## ilvE – Branched-chain-amino-acid aminotransferase in Escherichia coli

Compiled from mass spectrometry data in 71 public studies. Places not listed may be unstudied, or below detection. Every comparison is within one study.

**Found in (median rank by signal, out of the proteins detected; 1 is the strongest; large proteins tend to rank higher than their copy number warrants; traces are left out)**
cultured cells (Escherichia coli with Piromyces finnis): #290 of 1600 (1 study)
cultured cells: #630 of 1700 (60 studies, middle half 430 to 930)
adhered cells: #620 of 1000 (1 study)
biofilm: #900 of 2100 (2 studies, 820 to 980)
cultured cells (Escherichia coli with Escherichia virus T7): #1200 of 2700 (1 study)
cultured cells (Escherichia coli with Escherichia phage hildybeyeler): #1400 of 2400 (1 study)
SNU-C5 cells (Homo sapiens with Escherichia coli): #6200 of 9100 (1 study)

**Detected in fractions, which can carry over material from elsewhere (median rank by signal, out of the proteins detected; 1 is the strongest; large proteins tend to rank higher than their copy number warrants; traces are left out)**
culture medium (Escherichia phage lambda with Escherichia coli): #220 of 1500 (1 study)
cultured cells, soluble fraction: #290 of 2100 (1 study)
cultured cells, soluble high molecular weight fraction: #300 of 1800 (1 study)
cultured cells, insoluble fraction: #420 of 2100 (1 study)

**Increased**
Escherichia coli K-12 MG1655 cells; L31 deletion vs wild type: 2× (n=3)
Escherichia coli K-12 cells; editing-deficient IleRS vs wild-type IleRS, both with clpB deletion and valine added: 1.6× (n=4)
Escherichia coli K-12 cells; editing-deficient IleRS vs wild-type IleRS, both with clpB deletion and norvaline added: 1.7× (n=4)
Escherichia coli K-12 cells; norvaline added vs no addition, editing-deficient IleRS with clpB deletion: 1.6× (n=4)
Escherichia coli K-12 cells; norvaline added vs no addition, editing-deficient IleRS: 1.7× (n=4)
Escherichia coli K-12 cells growing in LB; 90 min outgrowth vs stationary phase (0 min): 2.7× (n=2)
Escherichia coli MG1655 cultures grown to mid-log phase; relA spoT double mutant vs wild type: 3.5× (n=3)
Escherichia coli K-12 MG1655 cells grown in Gutnick minimal medium and nitrogen-starved for 24 h; hfq deletion vs wild type: 2.1× (n=3)
Escherichia coli ATCC 25922 grown to early stationary phase in Mueller-Hinton broth; nitroxoline-resistant mutant M7 vs wild type: 1.7× (n=4)
engineered formatotrophic Escherichia coli K4 strains carrying the mevalonate pathway plasmid; K4M* strain vs K4e parental strain, during mevalonate production: 1.7× (n=4)
engineered formatotrophic Escherichia coli K4 strains carrying the mevalonate pathway plasmid; evolved K4Me1 vs K4e parental strain, during mevalonate production: 3.1× (n=4)
engineered formatotrophic Escherichia coli K4 strains carrying the mevalonate pathway plasmid; evolved K4Me2 vs K4e parental strain, during mevalonate production: 9.1× (n=4)
engineered formatotrophic Escherichia coli K4 strains; evolved K4Me1 vs K4e parental strain: 2× (n=3)
engineered formatotrophic Escherichia coli K4 strains; evolved K4Me2 vs K4e parental strain: 2.6× (n=3)
human SNU-C5 colorectal cancer cells; EPEC-0 infection (2 h) vs uninfected: 3.9× (n=2)
human SNU-C5 colorectal cancer cells; EPEC-1 infection (2 h) vs uninfected: 20× (n=2)
human SNU-C5 colorectal cancer cells; EPEC-2 infection (2 h) vs uninfected: 16× (n=2)
human SNU-C5 colorectal cancer cells; EPEC-1 TirAA infection (2 h) vs uninfected: 23× (n=2)

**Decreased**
Escherichia coli BW25113 cultures; CP4-57 prophage deletion vs wild type, mid-log in LB: 1.8× (n=3)
Escherichia coli BW25113 cultures; ssrA deletion vs wild type, mid-log in LB: 1.9× (n=3)
Escherichia coli clinical strain B36 cells; human serum vs RPMI medium, 2 h: 1.9× (n=6)
Escherichia coli clinical strain MS14384 cells; human serum vs RPMI medium, 2 h: 1.8× (n=6)
extraintestinal pathogenic Escherichia coli strain UTI89 grown in LB to mid-log phase; miaA deletion vs wild type: 2.1× (n=3)
Escherichia coli K-12 MG1655 cells grown in Gutnick minimal medium and nitrogen-starved for 24 h; sdsR deletion vs wild type: 1.8× (n=3)
Escherichia coli ATCC 25922 grown to early stationary phase in Mueller-Hinton broth; nitroxoline-resistant mutant M10 vs wild type: 1.6× (n=4)
Escherichia coli K-12 MG1655 cultures; lon E240K suppressor vs rnpA49 parent, both at 30 C: 1.5× (n=2)
Escherichia coli K-12 MG1655 cultures; lon E240K suppressor vs rnpA49 parent, both at 40 C: 1.4× (n=2)
Escherichia coli BW25113 cells grown anaerobically in LB with nitrate; tusA deletion vs wild type: 3.4× (n=3)
Escherichia coli BW25113 cells grown anaerobically in LB with nitrate; mnmA deletion vs wild type: 2.2× (n=3)
Escherichia coli BW25113 cells grown in M9 minimal medium; glucose plus casamino acids vs glucose only, wild type: 3.9× (n=3)
Escherichia coli BW25113 cells grown in M9 minimal medium; glucose plus casamino acids vs glucose only, argR deletion: 3× (n=3)
Escherichia coli cells grown in M9 minimal medium; glucose plus casamino acids vs glucose only, strain LY177: 2.5× (n=3)
Escherichia coli BW25113 cells grown in Mueller Hinton broth, exponential phase; tolC ybjP double deletion vs wild type, exponential phase: 4.1× (n=3)
Escherichia coli BW25113 cells grown in Mueller Hinton broth, stationary phase; tolC ybjP double deletion vs wild type, stationary phase: 2.5× (n=3)

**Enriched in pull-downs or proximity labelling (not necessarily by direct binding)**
probe-labelled proteins enriched from live Escherichia coli K12 ΔpdxJ cells; PL15 probe enrichment vs DMSO: 2.2× (n=3)